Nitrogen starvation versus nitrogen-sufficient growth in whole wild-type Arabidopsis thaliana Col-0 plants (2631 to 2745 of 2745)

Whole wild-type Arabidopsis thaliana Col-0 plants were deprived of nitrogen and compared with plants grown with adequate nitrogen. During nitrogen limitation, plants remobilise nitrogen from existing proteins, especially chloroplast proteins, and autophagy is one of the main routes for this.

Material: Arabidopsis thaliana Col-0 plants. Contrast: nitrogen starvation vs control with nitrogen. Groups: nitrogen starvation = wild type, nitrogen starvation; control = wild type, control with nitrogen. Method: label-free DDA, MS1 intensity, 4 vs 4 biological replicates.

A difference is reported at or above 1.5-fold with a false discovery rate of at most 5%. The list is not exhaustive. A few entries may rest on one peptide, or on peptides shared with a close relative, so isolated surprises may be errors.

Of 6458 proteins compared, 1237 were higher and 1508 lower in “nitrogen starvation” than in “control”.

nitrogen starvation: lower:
gene	description	fold change
BCE2	Lipoamide acyltransferase component of branched-chain alpha-keto acid dehydrogenase complex, mitochondrial	1.6×
At2g44510	Protein BCCIP homolog	1.6×
SRC2	Protein SRC2 homolog	1.6×
AT1G15140.1	FERREDOXIN-NADP(+) OXIDOREDUCTASE -LIKE	1.6×
GSTL3	Glutathione S-transferase L3	1.6×
ERF1-3	Eukaryotic peptide chain release factor subunit 1-3	1.6×
HOZ	Non-canonical heme oxygenase HOZ, chloroplastic	1.6×
At3g26380	Alpha-galactosidase	1.6×
At2g03820	Nonsense-Mediated mRNA Decay 3	1.6×
CAT2	Catalase-2	1.6×
rps14	Small ribosomal subunit protein uS14c	1.6×
FSD2	Superoxide dismutase [Fe] 2, chloroplastic	1.6×
At3g58140	Phenylalanine--tRNA ligase, chloroplastic/mitochondrial	1.6×
PSAE2	Photosystem I reaction center subunit IV B, chloroplastic	1.6×
ABCB5	ABC transporter B family member 5	1.6×
PGK1	Phosphoglycerate kinase 1, chloroplastic	1.6×
At1g14450	NADH dehydrogenase [ubiquinone] 1 beta subcomplex subunit 3-B	1.6×
TFCD	Tubulin-folding cofactor D	1.6×
AT1G61990.2		1.6×
RNJ	Ribonuclease J	1.6×
psbC	Photosystem II CP43 reaction center protein	1.6×
UPL3	E3 ubiquitin-protein ligase UPL3	1.6×
At1g54500	At1g54500/F20D21_31	1.6×
ERF1-1	Eukaryotic peptide chain release factor subunit 1-1	1.6×
RICE1	Protein RISC-INTERACTING CLEARING 3'-5' EXORIBONUCLEASE 1	1.6×
UPF2	Regulator of nonsense transcripts UPF2	1.6×
AT4G10750.1		1.6×
AT1G29250.1	INVOLVED IN rRNA PROCESSING 5	1.6×
AT3G04260.1	plastid transcriptionally active 3, PIGMENT DEFECTIVE 324	1.6×
PDX13	Pyridoxal 5'-phosphate synthase subunit PDX1.3	1.6×
MPH1	Protein MAINTENANCE OF PSII UNDER HIGH LIGHT 1	1.6×
SUFE1	SufE-like protein 1, chloroplastic/mitochondrial	1.6×
At1g10590	At1g10590/F20B24_1	1.6×
At1g77540	Acetyltransferase At1g77540	1.6×
CHX17	Cation/H(+) antiporter 17	1.6×
CUL3A	Cullin-3A	1.6×
FLR1	Leucine-rich repeat protein FLOR 1	1.6×
At5g15610	Uncharacterized protein At5g15610	1.6×
FSD3	Superoxide dismutase [Fe] 3, chloroplastic	1.6×
At3g02710	ARM repeat superfamily protein	1.6×
GDH2	Glutamate dehydrogenase 2	1.6×
At1g50140	P-loop containing nucleoside triphosphate hydrolases superfamily protein	1.6×
BHLH125	Transcription factor bHLH125	1.6×
PSAL	Photosystem I reaction center subunit XI, chloroplastic	1.6×
GSTU5	Glutathione S-transferase U5	1.6×
ARASP2	Probable membrane metalloprotease ARASP2, chloroplastic	1.6×
RPL35	Large ribosomal subunit protein bL35c	1.6×
At1g20970	Calponin-like domain protein	1.6×
At3g23620	Ribosome production factor 2 homolog	1.6×
RPL35C	Large ribosomal subunit protein uL29x	1.6×
GRXS12	Monothiol glutaredoxin-S12, chloroplastic	1.6×
BRO1	Vacuolar-sorting protein BRO1	1.6×
HSP70-6	Heat shock 70 kDa protein 6, chloroplastic	1.6×
KING1	SNF1-related protein kinase regulatory subunit gamma-1	1.6×
psbH	Photosystem II reaction center protein H	1.6×
BGLU8	Beta-glucosidase 8	1.6×
PDH-E1 BETA	Pyruvate dehydrogenase E1 component subunit beta-2, chloroplastic	1.6×
At5g07340	Calnexin homolog 2	1.6×
At1g30070	Calcyclin-binding protein	1.6×
ATJ15	Chaperone protein dnaJ 15	1.6×
TIF4A-3	Eukaryotic initiation factor 4A-3	1.6×
At1g72880	AT1G72880 protein	1.5×
RAD23A	Probable ubiquitin receptor RAD23a	1.5×
At4g01700	Glycoside hydrolase family 19 catalytic domain-containing protein	1.5×
At5g53540	AAA+ ATPase domain-containing protein	1.5×
STIC2	Nucleoid-associated protein At2g24020, chloroplastic	1.5×
At5g19300	At5g19300	1.5×
AT5G16660.1		1.5×
MIND1	Septum site-determining protein minD homolog, chloroplastic	1.5×
GC1	Epimerase family protein SDR39U1 homolog, chloroplastic	1.5×
PAP6	Plastid-lipid-associated protein 6, chloroplastic	1.5×
SS4	Probable starch synthase 4, chloroplastic/amyloplastic	1.5×
At5g37475	Eukaryotic translation initiation factor 3 subunit J	1.5×
AT3G14900.1	EMBRYO DEFECTIVE 3120	1.5×
EMB2369	Leucine--tRNA ligase, chloroplastic/mitochondrial	1.5×
ANN3	Annexin D3	1.5×
LHCA2	Photosystem I chlorophyll a/b-binding protein 2, chloroplastic	1.5×
AHB2	Anaerobic nitrite reductase AHB2	1.5×
At3g63540	Thylakoid lumenal 19 kDa protein, chloroplastic	1.5×
PSL4	Glucosidase 2 subunit beta	1.5×
CPK4	Calcium-dependent protein kinase 4	1.5×
psbD	Photosystem II D2 protein	1.5×
SPP3B	Probable sucrose-phosphatase 3b	1.5×
ALDH11A3	NADP-dependent glyceraldehyde-3-phosphate dehydrogenase	1.5×
PER33	Peroxidase 33	1.5×
At3g03060	ATPase family AAA Domain-containing protein 3A1, SHOT1 Binding ATPase 1	1.5×
QCR6-1	Cytochrome b-c1 complex subunit 6-1, mitochondrial	1.5×
LTP1	Non-specific lipid-transfer protein 1	1.5×
ABCB28	ABC transporter B family member 28	1.5×
GASA14	Gibberellin-regulated protein 14	1.5×
EMB86	Alanine--tRNA ligase, chloroplastic/mitochondrial	1.5×
OVA1	Methionine--tRNA ligase, chloroplastic/mitochondrial	1.5×
CYP20-1	Peptidyl-prolyl cis-trans isomerase CYP20-1	1.5×
At5g64270	Nuclear protein-like	1.5×
FD2	Ferredoxin-2, chloroplastic	1.5×
psaC	Photosystem I iron-sulfur center	1.5×
CDC73	Protein CDC73 homolog	1.5×
At3g15590	Pentatricopeptide repeat-containing protein At3g15590, mitochondrial	1.5×
PRP19A	Pre-mRNA-processing factor 19 homolog 1	1.5×
MIC10	MICOS complex subunit MIC10	1.5×
UBA2A	UBP1-associated protein 2A	1.5×
At2g01190	PIGMENT DEFECTIVE 331	1.5×
RPS17	Small ribosomal subunit protein uS17c	1.5×
CHMP1B	ESCRT-related protein CHMP1B	1.5×
RPP3B	Large ribosomal subunit protein P3y	1.5×
At5g61220	(thale cress) hypothetical protein	1.5×
VCR	Varicose-related protein	1.5×
U2B''	U2 small nuclear ribonucleoprotein B''	1.5×
CAS1	Cycloartenol synthase	1.5×
OVA6	Proline--tRNA ligase, chloroplastic/mitochondrial	1.5×
At3g59980	(thale cress) hypothetical protein	1.5×
RPL13AC	Large ribosomal subunit protein uL13x	1.5×
DRP2A	Dynamin-2A	1.5×
At5g60460	Protein transport protein Sec61 subunit beta	1.5×
PER8	Peroxidase 8	1.5×